Mus musculus Ube2e3 – Ubiquitin-conjugating enzyme E2 E3

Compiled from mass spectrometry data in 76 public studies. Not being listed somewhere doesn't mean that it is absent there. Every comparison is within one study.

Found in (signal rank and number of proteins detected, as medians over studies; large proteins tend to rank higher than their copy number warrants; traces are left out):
  thymus [rank 1800 of 8000 (1 study)]
  cortex [rank 1600 of 6700 (1 study)]
  rod photoreceptors [rank 670 of 1100 (1 study)]
  ovary [rank 1800 of 7900 (1 study)]
  muscle stem cells [rank 1800 of 6900 (1 study)]
  retina [rank 1800 of 6100 (3 studies, 1700 to 2100)]
  spleen [rank 2500 of 8300 (3 studies, 2200 to 4500)]
  retinal progenitor cells [rank 1900 of 4700 (1 study)]
  head [rank 2200 of 5800 (1 study)]
  Ba/F3 cells [rank 1800 of 3900 (2 studies, 1400 to 2200)]
  embryo [rank 2200 of 5400 (2 studies, 1200 to 3100)]
  blood progenitor cells [rank 2700 of 8300 (1 study)]
  cerebellum [rank 2200 of 5200 (2 studies, 1500 to 2800)]
  ML-1 cells [rank 2600 of 7100 (1 study)]
  hepatoma cells [rank 3000 of 8600 (1 study)]
  cortical neurons [rank 2900 of 7700 (2 studies, 1000 to 4800)]
  Hepa 1-6 cells [rank 2600 of 6100 (2 studies, 1800 to 3400)]
  reticulocytes [rank 1800 of 2700 (1 study)]
  NIH-3T3 cells [rank 2700 of 6200 (2 studies, 1800 to 3600)]
  colon [rank 3300 of 8800 (3 studies, 3000 to 4800)]
  MutuDC cells [rank 2900 of 6400 (1 study)]
  testis [rank 3400 of 8900 (2 studies, 2400 to 4300)]
  peritoneal macrophages [rank 3000 of 6800 (1 study)]
  inhibitory forebrain neurons [rank 2200 of 3800 (1 study)]
  gastruloids [rank 2400 of 4400 (1 study)]
  kidney tubules [rank 2900 of 6100 (2 studies, 2600 to 3200)]
  neocortex [rank 2700 of 5100 (1 study)]
  brain [rank 3200 of 7200 (6 studies, 300 to 6200)]
  skin fibroblasts [rank 2800 of 5400 (1 study)]
  small intestine [rank 3300 of 6900 (1 study)]
  cancer-associated fibroblasts [rank 3000 of 5500 (1 study)]
  kidney [rank 3700 of 7900 (3 studies, 3100 to 4400)]
  embryonic stem cells [rank 3500 of 6800 (4 studies, 2100 to 4300)]
  lung tumor [rank 3200 of 5500 (1 study)]
  embryonic fibroblasts [rank 3600 of 6700 (5 studies, 2800 to 4400)]
  splenic red pulp macrophages [rank 3600 of 6400 (1 study)]
  hypothalamus [rank 3700 of 6300 (3 studies, 2400 to 3900)]
  liver [rank 3900 of 6900 (4 studies, 3800 to 4000)]
  lung [rank 4900 of 9100 (3 studies, 2400 to 5600)]
  forebrain [rank 4700 of 7600 (1 study)]
  primary neurons [rank 5300 of 9200 (1 study)]
  thalamus [rank 5300 of 8800 (1 study)]
  striatum [rank 5300 of 7800 (1 study)]

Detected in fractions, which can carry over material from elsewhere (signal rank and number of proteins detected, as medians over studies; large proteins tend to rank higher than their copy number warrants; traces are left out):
  hippocampus, cytosol [rank 1900 of 7800 (1 study)]
  cerebral cortex, cytosol [rank 2100 of 8200 (1 study)]

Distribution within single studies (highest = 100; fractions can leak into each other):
  fractions of neural stem cells: cytosol 100, whole 53, nucleus 25
  fractions of 4T1 cells: blebbisomes 100, large extracellular vesicles 98, small extracellular vesicles 52, 2800 g pellet 31, down to motile vesicles 24

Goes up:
  activated vs naive — primary B cells from mouse lymph nodes — 2.9-fold (n=3)
  CD3/CD28 stimulation for 48 h vs not stimulated, Foxk1 knockout — CD8+ T cells from wild-type mice — 2-fold (n=4)
  72 h of epiblast-like cell induction vs untreated — mouse embryonic stem cells (E14TG2a) differentiated towards epiblast-like cells — 1.7-fold (n=4)
  postnatal day 15 vs day 10 — oocytes isolated from mouse ovaries — 1.7-fold (n=6)

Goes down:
  4 weeks vs 1 week of age — brain of C57BL/6J mice — 2-fold (n=9)
  FOXK1 overexpression vs empty vector, non-stimulated — primary CD4+ T cells from mice transduced with a Foxk1 vector vs primary CD4+ T cells from mice transduced with an empty vector — 1.6-fold (n=4)
  CD3/CD28 activation for 48 h vs non-stimulated, empty vector — primary CD4+ T cells from mice transduced with an empty vector — 5.4-fold (n=4)
  4 weeks vs 1 week of age — kidney of C57BL/6J mice — 2.1-fold (n=10)
  4 weeks vs 1 week of age — spleen of C57BL/6J mice — 1.5-fold (n=10)

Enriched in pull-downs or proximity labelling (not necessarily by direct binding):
  PSD95 intrabody-TurboID vs control TurboID, AppNL-G-F mice, 1 month — biotinylated proteins captured from hippocampal CA1 pyramidal neurons of mice — 3.6-fold (n=4)
  PSD95 intrabody-TurboID vs control TurboID, wild-type mice, 6 months — biotinylated proteins captured from hippocampal CA1 pyramidal neurons of mice — 2.8-fold (n=4)

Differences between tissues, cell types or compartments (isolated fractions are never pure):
  MoVes vs small EVs — extracellular vesicles from mouse 4T1 breast cancer cells — 1.9-fold lower (n=3)
  MoVes vs large EVs — extracellular vesicles from mouse 4T1 breast cancer cells — 4.6-fold lower (n=3)
  brain capillary fraction vs whole brain lysate — Mus musculus — 2.7-fold lower (n=4)
  BFP-positive vs reporter-negative cells — FACS-sorted cells from mouse embryonic stem cell-derived gastruloids — 1.6-fold lower (n=3)
  nucleus vs whole cell input — mouse neural stem cells — 2.1-fold lower (n=4)
  nucleus vs cytosol — mouse neural stem cells — 4-fold lower (n=4)

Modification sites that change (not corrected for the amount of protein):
  S8 phosphorylation (P52483): Ybx1 shRNA knockdown vs non-targeting shRNA — mouse Ba/F3 pro-B cells expressing JAK2 V617F — 1.9-fold lower (n=4)